BT_1072, DUF4251 domain-containing protein, Bacteroides thetaiotaomicron

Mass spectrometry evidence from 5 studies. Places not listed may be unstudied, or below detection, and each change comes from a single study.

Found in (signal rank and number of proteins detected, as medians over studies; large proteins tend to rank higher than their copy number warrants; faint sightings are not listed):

• cultured cells (Bacteroides thetaiotaomicron with Agathobacter rectalis) — #99 of 2000 (1 study)
• cultured cells — #280 of 2000 (3 studies, 230 to 410)

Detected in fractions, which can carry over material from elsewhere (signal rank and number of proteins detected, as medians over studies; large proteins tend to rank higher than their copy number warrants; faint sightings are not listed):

• cultured cells, outer membrane vesicles — #180 of 760 (1 study)
• cultured cells, membranes — #600 of 3200 (1 study)

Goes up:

• co-culture with Agathobacter rectalis vs mono-culture — Bacteroides thetaiotaomicron grown anaerobically in mGAM medium — 2.6-fold (n=4)

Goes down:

• glucose-6-phosphate dehydrogenase (BT1221) deletion vs wild type — outer membrane vesicles from cultures of Bacteroides thetaiotaomicron VPI-5482 — 5.3-fold (n=5)
• BT1221 (G6PDH) deletion vs wild type — whole cells of Bacteroides thetaiotaomicron VPI-5482 — 8.4-fold (n=6)
• rokA (glucokinase) deletion vs wild type — whole cells of Bacteroides thetaiotaomicron VPI-5482 — quantified only in wild type (n=5)
• rokA deletion in ppGpp0 background vs ppGpp0 alone — whole cells of Bacteroides thetaiotaomicron VPI-5482 — quantified only in ppGpp0 (n=6)